Title: Hydrogen peroxide exposure and small molecules in Salmonella enterica (negative-mode LC-MS)

Salmonella enterica grown for 4 h in MOPS-glucose minimal medium was split, and half was exposed to 400 µM hydrogen peroxide for 30 min, mimicking the oxidative burst of phagocytes. Cell extracts were analysed by reversed-phase LC-MS in negative ion mode, covering organic acids, nucleotides, sugar phosphates and fatty acids.

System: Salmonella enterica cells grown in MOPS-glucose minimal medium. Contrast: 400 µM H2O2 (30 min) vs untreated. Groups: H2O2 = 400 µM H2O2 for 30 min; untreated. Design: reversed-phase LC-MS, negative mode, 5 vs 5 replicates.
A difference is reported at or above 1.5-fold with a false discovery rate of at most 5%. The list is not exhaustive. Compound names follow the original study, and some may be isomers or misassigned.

Of 54 compounds compared, 7 were higher and 7 lower in “H2O2” than in “untreated”.

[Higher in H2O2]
  IMP: 2.7×, q=0.002
  Hexose phosphate: 2.6×, q=0.009
  Pantothenic acid: 2.5×, q=1e-05
  Pyruvic acid: 2.3×, q=0.01
  NADH: 2.1×, q=0.0003
  2-Hydroxyglutaric acid: 1.8×, q=0.05
  Histidine: 1.7×, q=0.01

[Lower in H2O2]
  FA 4:0: 19×, q=3e-09
  Lactic acid: 6.8×, q=6e-07
  2-Oxoglutaric acid: 4.6×, q=0.004
  FA 5:0: 3.1×, q=0.0003
  Guanine: 3×, q=1e-05
  Uracil: 2.5×, q=9e-05
  Sugar alcohol: 2×, q=0.001

2-Oxoglutarate falls after peroxide; this keto acid can react directly with hydrogen peroxide and be oxidatively decarboxylated, so part of the drop may be chemical scavenging. Lactate and short-chain acids decline while pyruvate, hexose phosphate and NADH rise, consistent with a shift in glycolytic and redox balance.